## Sus scrofa BMP2 inducible kinase (BMP2K)

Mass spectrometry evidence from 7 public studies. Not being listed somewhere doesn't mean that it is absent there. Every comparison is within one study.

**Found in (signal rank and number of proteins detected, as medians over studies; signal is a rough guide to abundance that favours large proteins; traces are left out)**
  endometrium — no. 2400 of 5100 (1 study)
  granulosa cells — no. 2500 of 4300 (1 study)
  liver — no. 3200 of 5600 (1 study)
  lung — no. 3100 of 4600 (1 study)
  pancreatic ductal organoids — no. 4600 of 8300 (1 study)
  anterior pituitary cells — no. 4300 of 6400 (1 study)
  lung — no. 4200 of 6100 (1 study)